== PF3D7_1461100 (Uncharacterized protein), Plasmodium falciparum ==

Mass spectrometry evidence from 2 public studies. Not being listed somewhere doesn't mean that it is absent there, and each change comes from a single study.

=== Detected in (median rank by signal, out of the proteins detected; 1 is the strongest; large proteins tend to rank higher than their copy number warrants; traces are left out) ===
cultured cells — no. 2800 of 4100 (1 study)

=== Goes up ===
DPL deletion vs wild type, day 9, in Plasmodium falciparum IGP2 gametocytes in cultured human red blood cells: 1.5x (n=4)

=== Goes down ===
GID2 knockout vs wild type, in Plasmodium falciparum parasites in cultured human red blood cells, whole cell lysate: 1.6x (n=5)

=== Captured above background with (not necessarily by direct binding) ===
rapalog-induced miniTurbo recruitment to PfVAP vs no rapalog, in streptavidin pull-downs from Plasmodium falciparum 3D7 blood-stage parasites expressing 2xFKBP-PfVAP and FRB-miniTurbo: 5.7x (n=3)